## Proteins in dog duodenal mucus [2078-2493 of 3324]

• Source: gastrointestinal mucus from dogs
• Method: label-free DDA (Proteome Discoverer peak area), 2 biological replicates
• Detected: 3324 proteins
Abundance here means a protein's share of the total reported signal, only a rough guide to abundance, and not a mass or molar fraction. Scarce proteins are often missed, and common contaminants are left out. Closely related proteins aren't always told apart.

gene	name	abundance (ppm)	found_in
GOLGA3	Golgin A3	15	2/2
CALML4	Calmodulin like 4	15	2/2
PLEKHA1	Pleckstrin homology domain containing A1	15	1/2
TARDBP	TAR DNA binding protein	15	1/2
ECPAS	Ecm29 proteasome adaptor and scaffold	15	2/2
GPX1	Glutathione peroxidase	15	1/2
PTCD3	Pentatricopeptide repeat domain 3	15	2/2
SNX5	Sorting nexin 5	15	1/2
J9NUE0	DnaJ_C domain-containing protein	15	2/2
TRAPPC2L	Trafficking protein particle complex 2 like	15	1/2
GOLGA7	Golgin A7	15	1/2
FXR1	FMR1 autosomal homolog 1	15	2/2
PLGRKT	Plasminogen receptor with a C-terminal lysine	15	2/2
PRPSAP2	Phosphoribosyl pyrophosphate synthetase associated protein 2	15	2/2
ATP2B2	Calcium-transporting ATPase	14	2/2
MRPS27	Mitochondrial ribosomal protein S27	14	2/2
CPSF2	Cleavage and polyadenylation specificity factor subunit 2	14	2/2
GBF1	Golgi brefeldin A resistant guanine nucleotide exchange factor 1	14	2/2
HSPA4L	Heat shock protein family A (Hsp70) member 4 like	14	2/2
BAIAP2L1	BAI1 associated protein 2 like 1	14	2/2
SF3A3	Matrin-type domain-containing protein	14	2/2
SERPINA5	Serpin family A member 5	14	2/2
DOCK1	Dedicator of cytokinesis 1	14	1/2
CHD4	Chromodomain helicase DNA binding protein 4	14	2/2
CHERP	Calcium homeostasis endoplasmic reticulum protein	14	2/2
LUM	Lumican	14	2/2
CAVIN1	Caveolae associated protein 1	14	1/2
CUL4B	Cullin 4B	14	2/2
BCKDK	Protein-serine/threonine kinase	14	1/2
SLC46A1	Solute carrier family 46 member 1	14	2/2
MAP2K4	Mitogen-activated protein kinase kinase 4	14	1/2
WDR90	Mitochondrial Rho GTPase	14	2/2
STXBP3	Syntaxin binding protein 3	14	2/2
C1GALT1	Glycoprotein-N-acetylgalactosamine 3-beta-galactosyltransferase 1	14	2/2
POLR2D	RNA polymerase II subunit D	14	2/2
RMDN3	Regulator of microtubule dynamics 3	14	2/2
MESD	Mesoderm development LRP chaperone	14	2/2
NUP205	Nucleoporin 205	14	2/2
CYFIP2	Cytoplasmic FMR1 interacting protein 2	14	2/2
KPNA3	Importin subunit alpha	14	2/2
PLXNB2	Plexin B2	14	2/2
FAM120A	Family with sequence similarity 120A	14	2/2
ATG5	Autophagy protein 5	14	2/2
MRPL28	Mitochondrial ribosomal protein L28	14	2/2
DCAF8	DDB1 and CUL4 associated factor 8	14	2/2
IGF2BP3	Insulin like growth factor 2 mRNA binding protein 3	14	2/2
MYO5B	Myosin VB	14	2/2
ROCK1	Rho associated coiled-coil containing protein kinase 1	14	2/2
COG3	Component of oligomeric golgi complex 3	14	1/2
A0A5F4DGU4	Uncharacterized protein	14	2/2
PGM5	Phosphoglucomutase 5	14	1/2
ACIN1	Apoptotic chromatin condensation inducer 1	14	2/2
LARP4	La ribonucleoprotein domain family member 4	14	2/2
BCL2L13	BCL2 like 13	14	2/2
PRPF6	Pre-mRNA processing factor 6	14	2/2
CNOT3	CCR4-NOT transcription complex subunit 3	14	1/2
SLIRP	SRA stem-loop interacting RNA binding protein	14	2/2
DYNC1I2	Dynein cytoplasmic 1 intermediate chain 2	14	2/2
GBE1	1,4-alpha-glucan branching enzyme 1	14	2/2
C17orf49	Chromosome 17 open reading frame 49	14	2/2
MRPL27	Mitochondrial ribosomal protein L27	14	2/2
UROD	Uroporphyrinogen decarboxylase	14	2/2
ZC3H18	Zinc finger CCCH-type containing 18	13	2/2
PTRH2	Peptidyl-tRNA hydrolase 2	13	2/2
UFC1	Ubiquitin-fold modifier conjugating enzyme 1	13	2/2
GABARAPL2	GABA type A receptor associated protein like 2	13	2/2
PRKG2	cGMP-dependent protein kinase	13	2/2
L2HGDH	L-2-hydroxyglutarate dehydrogenase	13	2/2
PML	Promyelocytic leukemia	13	2/2
MACROD1	Mono-ADP ribosylhydrolase 1	13	2/2
LRRC47	Leucine rich repeat containing 47	13	2/2
VTN	Uncharacterized protein	13	2/2
CCNY	Cyclin Y	13	2/2
RO60	Ro60, Y RNA binding protein	13	2/2
ARHGAP26	Rho GTPase activating protein 26	13	2/2
COASY	Coenzyme A synthase	13	2/2
GCHFR	GTP cyclohydrolase I feedback regulator	13	1/2
RPS21	40S ribosomal protein S21	13	2/2
MRPS34	Mitochondrial ribosomal protein S34	13	2/2
ARG2	Arginase	13	2/2
COPS2	COP9 signalosome subunit 2	13	2/2
GRHPR	Glyoxylate and hydroxypyruvate reductase	13	2/2
PSMB5	Proteasome subunit beta	13	2/2
MNDA	Myeloid cell nuclear differentiation antigen	13	2/2
A0A5F4DGQ0	ApaG domain-containing protein	13	2/2
CERS2	Ceramide synthase 2	13	1/2
TRAPPC3	Trafficking protein particle complex subunit	13	1/2
SBDS	SBDS ribosome maturation factor	13	2/2
MIA2	SH3 domain-containing protein	13	2/2
SLC33A1	Solute carrier family 33 member 1	13	1/2
SFXN2	Sidoreflexin	13	2/2
STK25	Protein kinase domain-containing protein	13	2/2
CAST	Calpastatin	13	2/2
MRPL38	Mitochondrial ribosomal protein L38	13	2/2
AOC3	Amine oxidase	13	1/2
COQ6	Ubiquinone biosynthesis monooxygenase COQ6, mitochondrial	13	2/2
RABGEF1	RAB guanine nucleotide exchange factor 1	13	2/2
ARMCX3	Armadillo repeat containing X-linked 3	13	2/2
PPP3R1	Uncharacterized protein	13	1/2
CEL	Carboxyl ester lipase	13	1/2
UCP3	Mitochondrial uncoupling protein 3	13	2/2
KPNA4	Importin subunit alpha	13	1/2
ACAD8	Acyl-CoA dehydrogenase family member 8	13	2/2
WASHC4	WASH complex subunit 4	13	2/2
PNLIP	Triacylglycerol lipase	13	2/2
MRPL4	Mitochondrial ribosomal protein L4	13	2/2
SMAD2	Mothers against decapentaplegic homolog	13	1/2
EEA1	Early endosome antigen 1	13	2/2
SNX27	Sorting nexin 27	13	1/2
ARHGAP45	Rho GTPase activating protein 45	13	1/2
ARAF	A-Raf proto-oncogene, serine/threonine kinase	13	2/2
ABHD11	Abhydrolase domain containing 11	13	2/2
EIF4G3	Eukaryotic translation initiation factor 4 gamma 3	12	2/2
SRC	Tyrosine-protein kinase	12	2/2
GFM1	Elongation factor G, mitochondrial	12	1/2
CUL4A	Cullin 4A	12	2/2
ESYT1	Extended synaptotagmin 1	12	1/2
G3BP2	G3BP stress granule assembly factor 2	12	2/2
TXNIP	Thioredoxin interacting protein	12	2/2
A0A5F4CWD2	Uncharacterized protein	12	2/2
ATP13A1	Cation-transporting ATPase	12	2/2
LPIN2	Lipin 2	12	2/2
A0A5F4CCM1	Peptidylprolyl isomerase	12	2/2
COPS5	COP9 signalosome subunit 5	12	2/2
SRSF9	Serine and arginine rich splicing factor 9	12	2/2
CNPY4	Canopy FGF signaling regulator 4	12	2/2
PLEKHA6	Pleckstrin homology domain containing A6	12	2/2
PITRM1	Pitrilysin metallopeptidase 1	12	2/2
DYNC1LI2	Dynein light intermediate chain	12	2/2
PTPN11	Protein tyrosine phosphatase non-receptor type 11	12	2/2
ATP6V0D1	V-type proton ATPase subunit	12	2/2
MBNL3	Muscleblind like splicing regulator 3	12	2/2
VPS11	Vacuolar protein sorting-associated protein 11 homolog	12	2/2
STAU1	Staufen double-stranded RNA binding protein 1	12	2/2
MYADM	Uncharacterized protein	12	1/2
SEL1L	SEL1L adaptor subunit of ERAD E3 ubiquitin ligase	12	2/2
ADAP1	ArfGAP with dual PH domains 1	12	2/2
FECH	Ferrochelatase	12	2/2
A0A5F4CBH3	RRM domain-containing protein	12	2/2
MMS19	MMS19 homolog, cytosolic iron-sulfur assembly component	12	2/2
SLC22A4	Solute carrier family 22 member 4	12	2/2
NUMB	Protein numb homolog	12	2/2
CYP20A1	Cytochrome P450 family 20 subfamily A member 1	12	2/2
MCM5	DNA helicase	12	2/2
PRKAB1	Protein kinase AMP-activated non-catalytic subunit beta 1	12	2/2
LOC489707	Sulfotransferase	12	1/2
HDHD5	Haloacid dehalogenase like hydrolase domain containing 5	12	1/2
GLYCTK	Glycerate kinase	12	2/2
RTN4	Reticulon	12	2/2
KCNH7	Potassium voltage-gated channel subfamily H member 7	12	2/2
PMPCA	Peptidase, mitochondrial processing alpha subunit	12	2/2
MRPS14	Uncharacterized protein	12	2/2
BAP1	BRCA1 associated protein 1	12	2/2
MTDH	Metadherin	12	2/2
LGALS8	Galectin	12	2/2
ZC3HAV1	Zinc finger CCCH-type containing, antiviral 1	12	2/2
HNRNPLL	Heterogeneous nuclear ribonucleoprotein L like	12	2/2
MRPL22	Mitochondrial ribosomal protein L22	11	2/2
A1CF	APOBEC1 complementation factor	11	2/2
IMPA2	Inositol-1-monophosphatase	11	2/2
VPS37B	VPS37B subunit of ESCRT-I	11	1/2
MTREX	Mtr4 exosome RNA helicase	11	2/2
AK1	Adenylate kinase isoenzyme 1	11	1/2
DNAJB1	DnaJ heat shock protein family (Hsp40) member B1	11	2/2
CFAP20	Cilia and flagella associated protein 20	11	1/2
LCMT1	Leucine carboxyl methyltransferase 1	11	2/2
CYP27A1	Cytochrome P450 family 27 subfamily A member 1	11	2/2
PNPLA6	Patatin like phospholipase domain containing 6	11	2/2
KYAT3	Kynurenine aminotransferase 3	11	2/2
PGAM5	PGAM family member 5, mitochondrial serine/threonine protein phosphatase	11	1/2
MPP5	MAGUK p55 subfamily member 5	11	2/2
LOC102155200	Ferritin	11	2/2
IGF2BP2	Insulin like growth factor 2 mRNA binding protein 2	11	2/2
VRK1	VRK serine/threonine kinase 1	11	2/2
FAF2	Fas associated factor family member 2	11	2/2
WBP11	WW domain binding protein 11	11	2/2
SAE1	SUMO1 activating enzyme subunit 1	11	2/2
FN3KRP	Fructosamine 3 kinase related protein	11	2/2
J9NSH6	Sulfotransferase	11	1/2
NUP107	Nuclear pore complex protein	11	2/2
FAM114A1	Family with sequence similarity 114 member A1	11	2/2
MPO	Myeloperoxidase	11	1/2
XPO7	Exportin 7	11	2/2
GALT	Galactose-1-phosphate uridylyltransferase	11	2/2
NUP133	Nucleoporin 133	11	2/2
A0A5F4D162	IRG-type G domain-containing protein	11	1/2
GAK	Cyclin G associated kinase	11	2/2
CDK5RAP3	CDK5 regulatory subunit associated protein 3	11	2/2
SCGB1A1	Secretoglobin family 1A member 1	11	1/2
ASNS	Asparagine synthetase [glutamine-hydrolyzing]	11	2/2
VARS2	Valyl-tRNA synthetase 2, mitochondrial	11	2/2
MOV10	Mov10 RISC complex RNA helicase	11	2/2
CNOT1	CCR4-NOT transcription complex subunit 1	11	2/2
PIGT	Phosphatidylinositol glycan anchor biosynthesis class T	11	2/2
A0A5F4CDF9	Uncharacterized protein	11	2/2
MCM6	DNA helicase	11	2/2
COQ9	Ubiquinone biosynthesis protein	11	2/2
TRPV4	GLTP domain-containing protein	11	1/2
PDIA5	Protein disulfide isomerase family A member 5	11	2/2
TJP1	Tight junction protein ZO-1	11	2/2
NEK7	NIMA related kinase 7	11	2/2
IFI35	Interferon induced protein 35	11	2/2
ERBB3	Erb-b2 receptor tyrosine kinase 3	11	2/2
AFDN	Afadin, adherens junction formation factor	11	2/2
NIT2	Nitrilase family member 2	11	2/2
TGFBI	Transforming growth factor beta induced	11	2/2
GBP6	Guanylate binding protein family member 6	11	2/2
ABCF1	ATP binding cassette subfamily F member 1	11	2/2
STAG2	Stromal antigen 2	11	2/2
SNX7	Sorting nexin 7	11	2/2
FUNDC2	FUN14 domain containing 2	11	2/2
HDDC3	HD domain containing 3	11	1/2
RFK	Riboflavin kinase	11	2/2
TMEM41B	Transmembrane protein 41B	11	2/2
RCN2	Reticulocalbin 2	10	2/2
TTLL12	Tubulin tyrosine ligase like 12	10	2/2
LARP4B	La ribonucleoprotein domain family member 4B	10	2/2
UCHL5	Ubiquitin carboxyl-terminal hydrolase	10	2/2
ECE1	Endothelin converting enzyme 1	10	2/2
CUL3	Cullin 3	10	2/2
PSMB7	Proteasome subunit beta	10	1/2
AGFG1	ArfGAP with FG repeats 1	10	2/2
PPP3CB	Serine/threonine-protein phosphatase	10	2/2
PPP3CA	Serine/threonine-protein phosphatase	10	2/2
DOCK5	Dedicator of cytokinesis 5	10	2/2
SNAP29	Synaptosome associated protein 29	10	2/2
ATP8B1	Phospholipid-transporting ATPase	10	2/2
NIT1	Nitrilase 1	10	2/2
PTPRK	Protein tyrosine phosphatase receptor type K	10	1/2
SPAG9	Sperm associated antigen 9	10	2/2
CERT1	Ceramide transporter 1	10	1/2
ERAP2	Aminopeptidase	10	2/2
SMARCA5	SWI/SNF related, matrix associated, actin dependent regulator of chromatin, subfamily a, member 5	10	2/2
CARS1	Cysteinyl-tRNA synthetase	10	2/2
PPOX	Protoporphyrinogen oxidase	10	2/2
CD63	Tetraspanin	10	2/2
TAOK3	TAO kinase 3	10	2/2
HCLS1	Hematopoietic cell-specific Lyn substrate 1	10	2/2
DHX8	DEAH-box helicase 8	10	1/2
HUWE1	HECT, UBA and WWE domain containing E3 ubiquitin protein ligase 1	10	2/2
GCDH	Glutaryl-CoA dehydrogenase	10	1/2
RAD21	RAD21 cohesin complex component	10	2/2
CNN1	Calponin	10	1/2
GOLM2	Cancer susceptibility 4	10	2/2
ACADL	Acyl-CoA dehydrogenase long chain	10	1/2
TMEM236	Transmembrane protein 236	10	1/2
ABCD4	ATP binding cassette subfamily D member 4	10	2/2
APOE	Apolipoprotein E	10	2/2
CCDC22	Coiled-coil domain containing 22	10	2/2
ACP2	Acid phosphatase 2, lysosomal	10	2/2
EHBP1L1	EH domain binding protein 1 like 1	10	2/2
P4HA1	Prolyl 4-hydroxylase subunit alpha 1	10	2/2
TBRG4	Transforming growth factor beta regulator 4	10	2/2
SH3KBP1	SH3 domain containing kinase binding protein 1	10	2/2
MICU1	Mitochondrial calcium uptake 1	9.9	2/2
HNMT	Histamine N-methyltransferase	9.9	2/2
UBA2	SUMO-activating enzyme subunit 2	9.9	2/2
ODR4	Odr-4 GPCR localization factor homolog	9.8	2/2
PPAT	Amidophosphoribosyltransferase	9.8	2/2
CLPX	Caseinolytic mitochondrial matrix peptidase chaperone subunit	9.8	2/2
ABHD12	Abhydrolase domain containing 12	9.8	2/2
RAP1GDS1	Rap1 GTPase-GDP dissociation stimulator 1	9.7	1/2
CC2D1A	Coiled-coil and C2 domain containing 1A	9.7	2/2
B3GNT3	Hexosyltransferase	9.7	1/2
EIF3H	Eukaryotic translation initiation factor 3 subunit H	9.7	2/2
SLC25A12	Solute carrier family 25 member 12	9.7	2/2
COLGALT1	Collagen beta(1-O)galactosyltransferase 1	9.7	2/2
TRRAP	Transformation/transcription domain associated protein	9.6	2/2
NHP2	Ribonucloprotein	9.6	1/2
SF3B2	Splicing factor 3b subunit 2	9.6	2/2
SART3	Spliceosome associated factor 3, U4/U6 recycling protein	9.5	2/2
FNTB	Protein farnesyltransferase subunit beta	9.5	2/2
LRRC19	Leucine rich repeat containing 19	9.5	1/2
OXNAD1	Oxidoreductase NAD binding domain containing 1	9.5	2/2
MYOF	Myoferlin	9.5	2/2
GGCT	Uncharacterized protein	9.5	2/2
UTRN	Utrophin	9.5	2/2
EMC1	ER membrane protein complex subunit 1	9.5	2/2
MCM3	DNA helicase	9.5	2/2
DNAH9	Dynein axonemal heavy chain 9	9.4	2/2
SCFD2	Sec1 family domain containing 2	9.4	1/2
CARKD	ATP-dependent (S)-NAD(P)H-hydrate dehydratase	9.4	2/2
IBA57	Iron-sulfur cluster assembly factor IBA57	9.4	2/2
CBX5	Chromobox 5	9.4	2/2
ELMO2	Engulfment and cell motility 2	9.3	2/2
SLC12A2	Solute carrier family 12 member 2	9.3	2/2
ACOT7	Acyl-CoA thioesterase 7	9.3	2/2
SLC51B	Solute carrier family 51 beta subunit	9.3	1/2
PARP12	Poly(ADP-ribose) polymerase family member 12	9.3	2/2
BAG1	BCL2 associated athanogene 1	9.3	1/2
MRRF	Mitochondrial ribosome recycling factor	9.3	1/2
VWF	von Willebrand factor	9.3	2/2
ACSF3	Acyl-CoA synthetase family member 3	9.3	2/2
SEPTIN4	Septin 4	9.2	2/2
LIMS1	LIM and senescent cell antigen-like-containing domain protein	9.2	1/2
PGM3	Phosphoglucomutase 3	9.2	2/2
STAT6	Signal transducer and activator of transcription	9.2	2/2
COG7	Component of oligomeric golgi complex 7	9.2	1/2
MRPS9	Mitochondrial ribosomal protein S9	9.2	2/2
POLR2A	DNA-directed RNA polymerase subunit	9.2	2/2
BCL2L14	BCL2 like 14	9.2	1/2
CTBP1	C-terminal binding protein 1	9.1	2/2
MRPS2	Mitochondrial ribosomal protein S2	9.1	1/2
USP47	Ubiquitin specific peptidase 47	9.1	2/2
CDR2	Cerebellar degeneration related protein 2	9.1	1/2
ENPP2	Ectonucleotide pyrophosphatase/phosphodiesterase 2	9.1	2/2
TBC1D15	TBC1 domain family member 15	9.1	2/2
ARFGEF1	ADP ribosylation factor guanine nucleotide exchange factor 1	9.1	2/2
GPD1	Glycerol-3-phosphate dehydrogenase	9.1	1/2
TMEM33	Transmembrane protein 33	9	2/2
COPS7A	COP9 signalosome subunit 7A	9	2/2
IVD	Isovaleryl-CoA dehydrogenase	9	2/2
DAO	D-amino acid oxidase	9	2/2
MAST4	Microtubule associated serine/threonine kinase family member 4	9	2/2
SH3GLB1	SH3 domain containing GRB2 like, endophilin B1	9	2/2
LOC488622	Uncharacterized protein	9	2/2
ADGRG7	Adhesion G protein-coupled receptor G7	9	2/2
CHID1	Chitinase domain containing 1	9	1/2
POLR2B	DNA-directed RNA polymerase subunit beta	8.9	2/2
ABCG5	ATP binding cassette subfamily G member 5	8.9	2/2
RIPK1	Receptor interacting serine/threonine kinase 1	8.9	2/2
NAA50	N(alpha)-acetyltransferase 50, NatE catalytic subunit	8.9	2/2
AIP	Peptidylprolyl isomerase	8.8	2/2
ITIH1	Inter-alpha-trypsin inhibitor heavy chain 1	8.8	2/2
PSPC1	Paraspeckle component 1	8.8	2/2
ACTR10	Actin related protein 10	8.8	2/2
SARS2	AA_TRNA_LIGASE_II domain-containing protein	8.8	2/2
ATL3	Atlastin GTPase 3	8.7	2/2
ALDH3B1	Aldehyde dehydrogenase	8.7	2/2
ELMO3	Engulfment and cell motility 3	8.7	2/2
RPL22L1	Ribosomal protein L22 like 1	8.7	2/2
SH3BP1	SH3 domain binding protein 1	8.7	2/2
ATP6AP2	ATPase H+ transporting accessory protein 2	8.6	1/2
MAP4	Microtubule-associated protein	8.6	1/2
CASP8	Caspase 8	8.6	2/2
BCLAF1	BCL2 associated transcription factor 1	8.6	2/2
DCTN3	Dynactin subunit 3	8.6	2/2
TIMM21	Translocase of inner mitochondrial membrane 21	8.6	2/2
DMAC2L	Distal membrane arm assembly complex 2 like	8.6	2/2
INPP5D	Inositol polyphosphate-5-phosphatase D	8.6	1/2
NUP58	Nucleoporin 58	8.6	2/2
RAB27B	RAB27B, member RAS oncogene family	8.6	1/2
FUBP3	Far upstream element binding protein 3	8.5	2/2
SAFB	Scaffold attachment factor B	8.5	2/2
JMJD6	Jumonji domain containing 6, arginine demethylase and lysine hydroxylase	8.5	2/2
ARHGAP5	Rho GTPase activating protein 5	8.5	1/2
BAG6	BCL2 associated athanogene 6	8.5	2/2
ZNF483	Zinc finger protein 483	8.5	1/2
MRPL43	Mitochondrial ribosomal protein L43	8.5	1/2
NECTIN2	Nectin cell adhesion molecule 2	8.5	1/2
SEPHS1	Selenophosphate synthetase 1	8.5	2/2
RAD23A	UV excision repair protein RAD23	8.5	2/2
STRN	Striatin	8.5	1/2
PRKCI	Protein kinase C	8.5	2/2
NAA35	N(alpha)-acetyltransferase 35, NatC auxiliary subunit	8.4	1/2
VPS33B	VPS33B late endosome and lysosome associated	8.4	2/2
PPP1R11	Protein phosphatase 1 regulatory inhibitor subunit 11	8.4	1/2
ITGA2	Integrin subunit alpha 2	8.4	2/2
ATP5F1D	ATP synthase F1 subunit delta	8.4	2/2
ELMO1	Engulfment and cell motility 1	8.3	2/2
PNN	Pinin	8.3	1/2
RBM26	RNA binding motif protein 26	8.3	2/2
RBM27	Uncharacterized protein	8.3	2/2
SKP1	S-phase kinase associated protein 1	8.2	2/2
PTK2B	Protein tyrosine kinase 2 beta	8.2	2/2
CCAR1	Cell division cycle and apoptosis regulator 1	8.2	2/2
SLC44A1	Solute carrier family 44 member 1	8.2	2/2
UBE2M	Ubiquitin conjugating enzyme E2 M	8.2	1/2
IER3IP1	Uncharacterized protein	8.1	1/2
USP39	Ubiquitin specific peptidase 39	8.1	2/2
UBA3	Ubiquitin like modifier activating enzyme 3	8.1	1/2
TSG101	Tumor susceptibility 101	8.1	1/2
PROS1	Protein S	8.1	1/2
NAP1L1	Nucleosome assembly protein 1 like 1	8.1	2/2
TMEM205	Transmembrane protein 205	8.1	1/2
SEC61A1	Protein transport protein Sec61 subunit alpha isoform 1	8.1	1/2
TMEM43	Transmembrane protein 43	8.1	2/2
LAMTOR1	Late endosomal/lysosomal adaptor, MAPK and MTOR activator 1	8.1	2/2
PRPF4	Pre-mRNA processing factor 4	8.1	1/2
KIF21A	Kinesin family member 21A	8	2/2
GLYR1	Glyoxylate reductase 1 homolog	8	2/2
A0A5F4D8J3	PDZ domain-containing protein	8	2/2
MRPS17	Uncharacterized protein	8	1/2
BCAP31	B cell receptor associated protein 31	7.9	2/2
CARMIL1	Capping protein regulator and myosin 1 linker 1	7.9	2/2
TBC1D2	TBC1 domain family member 2	7.9	2/2
MRPS18B	Mitochondrial ribosomal protein S18B	7.9	2/2
DNAJC11	DnaJ heat shock protein family (Hsp40) member C11	7.9	1/2
NCBP1	Nuclear cap binding protein subunit 1	7.9	2/2
MRPL1	Mitochondrial ribosomal protein L1	7.9	2/2
CDC45	Cell division cycle 45	7.9	1/2
RCOR1	REST corepressor 1	7.9	2/2
MTCH1	Mitochondrial carrier 1	7.9	1/2
HTATSF1	Uncharacterized protein	7.9	1/2
PDZD11	PDZ domain containing 11	7.9	2/2
RABAC1	PRA1 family protein	7.8	1/2
A0A5F4DFV2	J domain-containing protein	7.8	1/2
MARCHF5	Membrane associated ring-CH-type finger 5	7.8	1/2
BABAM1	BRISC and BRCA1 A complex member 1	7.8	1/2
WDR11	WD repeat domain 11	7.8	1/2
CCDC6	Coiled-coil domain containing 6	7.8	1/2
MYD88	Myeloid differentiation primary response protein MyD88	7.8	1/2
AP3M1	AP-3 complex subunit mu-1	7.8	2/2
GSPT1	G1 to S phase transition 1	7.8	1/2
VDR	Vitamin D receptor	7.8	1/2
MTA1	Metastasis associated 1	7.8	1/2
EPS15L1	Epidermal growth factor receptor pathway substrate 15 like 1	7.8	2/2
EML1	EMAP like 1	7.7	2/2
BPNT2	Inositol monophosphatase domain containing 1	7.7	1/2
GAL3ST2	Galactose-3-O-sulfotransferase 2	7.7	1/2
CARD8	Uncharacterized protein	7.7	1/2
RP2	Protein XRP2	7.7	2/2
LRRC1	Leucine rich repeat containing 1	7.7	2/2
COG6	Conserved oligomeric Golgi complex subunit 6	7.7	2/2
TOR1AIP2	Torsin 1A interacting protein 2	7.7	2/2
ANO6	Anoctamin	7.7	2/2